== Plasma lipids in diabetic db/db versus lean db/m mice ==

Blood plasma from db/db mice was compared with plasma from db/m littermate controls. db/db mice carry two copies of a leptin receptor mutation, which makes them hyperphagic, obese, insulin resistant and hyperglycaemic, so they serve as a model of type 2 diabetes and its microvascular complications. db/m mice carry one copy and stay lean. Lipids were measured by reversed-phase LC-MS in positive ion mode and named by sum composition.

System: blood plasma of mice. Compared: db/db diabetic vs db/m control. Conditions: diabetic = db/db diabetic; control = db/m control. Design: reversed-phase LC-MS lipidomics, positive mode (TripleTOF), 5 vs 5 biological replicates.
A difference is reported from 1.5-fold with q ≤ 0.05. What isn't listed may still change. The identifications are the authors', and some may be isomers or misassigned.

Of 486 compounds tested, 62 were higher and 49 lower in “diabetic” than in “control”.

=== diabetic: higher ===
• DG 36:4	8×
• DG 36:3	7.5×
• DG 40:8	7×
• DG 34:2	6.3×
• DG 38:6	5.6×
• DG 36:5	5.2×
• DG 40:9	4.8×
• DG 40:7	4.8×
• DG 36:2	4.4×
• DG 38:7	4.1×
• DG 35:3	4.1×
• DG 38:5	4×
• TG 46:3	4×
• DG 34:3	3.8×
• DG 40:6	3.6×
• PE 38:4	3.1×
• PE 36:2	3×
• DG 35:2	3×
• TG 54:4	2.9×
• TG 55:0	2.9×
• PE 40:6	2.8×
• DG 40:5	2.7×
• TG 54:5	2.7×
• TG 44:2	2.7×
• PE 35:2	2.7×
• TG 52:4	2.7×
• DG 36:1	2.6×
• TG 50:5	2.5×
• PE 37:4	2.5×
• SM 36:1	2.5×
• TG 54:3	2.5×
• PE 38:5	2.4×
• TG 53:4	2.4×
• PE 34:2	2.3×
• PE 36:4	2.3×
• PE 36:5	2.3×
• TG 53:1	2.2×
• PE 40:8	2.2×
• TG 52:5	2.1×
• TG 56:9	2.1×
• TG 51:5	2.1×
• TG 58:10	2.1×
• SM 38:4	2×
• TG 53:3	2×
• TG 51:4	2×
• PE 38:3	2×
• TG 58:9	2×
• TG 52:0	2×
• TG 54:6	2×
• TG 54:2	2×
• TG 53:5	1.9×
• TG 56:8	1.8×
• PC 37:4	1.8×
• TG 58:8	1.7×
• PC 35:2	1.7×
• TG 52:3	1.7×
• PC 38:4	1.7×
• PE 36:3	1.7×
• TG 56:5	1.7×
• PE 36:1	1.7×
• TG 54:7	1.6×
• TG 52:1	1.6×

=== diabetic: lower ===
• PC 42:6	6.5×
• LPC 20:0	5.8×
• CE 16:1	3.8×
• PC 38:1	3.5×
• PC P-34:1	3.4×
• SM 39:2	3.3×
• CE 20:5	3.3×
• PC 42:7	3.2×
• PC 44:6	3.1×
• LPC 20:1	3.1×
• LPC 19:0	3.1×
• LPC 22:1	3×
• PC 40:3	3×
• PC 42:5	2.9×
• LPC 24:1	2.8×
• LPC 22:5	2.8×
• CE 22:5	2.8×
• SM 39:1	2.7×
• SM 40:2	2.6×
• LPC 26:0	2.4×
• LPC 26:1	2.4×
• PC 33:1	2.4×
• PC 30:0	2.3×
• LPC 21:0	2.3×
• PC 42:4	2.3×
• LPC 16:1	2.2×
• SM 40:0	2.2×
• SM 40:1	2.2×
• CE 20:1	2.2×
• LPC 14:0	2.1×
• CE 22:6	2.1×
• SM 42:1	2.1×
• PE P-38:5	2×
• LPC 22:4	2×
• PE P-36:5	2×
• PC 40:2	2×
• PC 34:5	2×
• PC 36:2	1.9×
• PC 40:4	1.9×
• LPC 24:0	1.9×
• LPC 17:1	1.9×
• LPC 22:6	1.9×
• CE 18:3	1.9×
• PC 38:2	1.7×
• PC 36:5	1.7×
• PE P-36:3	1.7×
• TG 62:8	1.7×
• PC 37:2	1.6×
• LPC 18:1	1.6×

Diacylglycerols dominate the increases, most of them carrying polyunsaturated chains (DG 36:4, 36:3, 40:8, 38:6), and several triacylglycerols rise with them. Lysophosphatidylcholines, cholesteryl esters (CE 16:1, 20:5, 22:5) and a set of long-chain phosphatidylcholines make up most of the decreases. Names give total carbons and double bonds only, so isomers are not resolved.